## Bos taurus PTPN11 (Tyrosine-protein phosphatase non-receptor type) [F1N339]

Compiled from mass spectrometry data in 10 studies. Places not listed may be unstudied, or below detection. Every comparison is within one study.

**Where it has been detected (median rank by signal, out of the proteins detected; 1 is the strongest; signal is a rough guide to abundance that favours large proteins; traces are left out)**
* arcuate nucleus — rank 390 of 4300 (1 study)
* kidney — rank 1300 of 5200 (1 study)
* granulosa cells — rank 1400 of 4100 (1 study)
* vitreous humor — rank 800 of 1200 (1 study)
* anterior pituitary — rank 1500 of 3800 (1 study)
* MDBK cells — rank 1700 of 3100 (1 study)
* testis — rank 2000 of 4400 (1 study)
* MDBK cells (Bos taurus with Caprine alphaherpesvirus 1) — rank 1700 of 3100 (1 study)
* rumen epithelium — rank 1900 of 3000 (1 study)
* myoblasts — rank 2800 of 4800 (1 study)

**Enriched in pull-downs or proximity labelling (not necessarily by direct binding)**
* anti-alpha4s pull-down vs OX8 control antibody pull-down [immunoprecipitates from bovine testis]: 9.9x (n=4)